Bos taurus SUB1 Activated RNA polymerase II transcriptional coactivator p15

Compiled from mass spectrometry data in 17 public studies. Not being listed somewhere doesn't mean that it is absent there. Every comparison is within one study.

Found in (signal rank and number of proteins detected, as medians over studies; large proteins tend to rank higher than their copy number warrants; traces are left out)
submandibular gland  #450 of 3100 (1 study)
cumulus cells  #450 of 2100 (1 study)
vitreous humor  #380 of 1200 (1 study)
endometrial epithelial cells  #590 of 1700 (1 study)
anterior pituitary  #910 of 3800 (1 study)
milk somatic cells  #590 of 1500 (1 study)
testis  #1100 of 4400 (1 study)
granulosa cells  #1400 of 4100 (1 study)
MDBK cells (Bos taurus with Caprine alphaherpesvirus 1)  #1200 of 3100 (1 study)
rumen epithelium  #1200 of 3000 (1 study)
MDBK cells  #1300 of 3100 (1 study)
corpus luteum  #1200 of 1700 (1 study)
blastocyst  #1300 of 2200 (2 studies, 1100 to 1500)
arcuate nucleus  #2400 of 4300 (1 study)
kidney  #2700 of 5200 (1 study)

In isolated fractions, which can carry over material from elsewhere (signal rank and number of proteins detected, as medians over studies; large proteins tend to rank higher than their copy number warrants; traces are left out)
endometrium, decellularized extracellular matrix  #130 of 1900 (1 study)
vitreous humor, extracellular vesicles  #95 of 970 (1 study)
ovarian cortex, decellularized extracellular matrix  #160 of 1900 (1 study)
ovarian medulla, decellularized extracellular matrix  #180 of 2200 (1 study)
oviduct, decellularized extracellular matrix  #210 of 2500 (1 study)
heart, mitochondria  #830 of 3500 (1 study)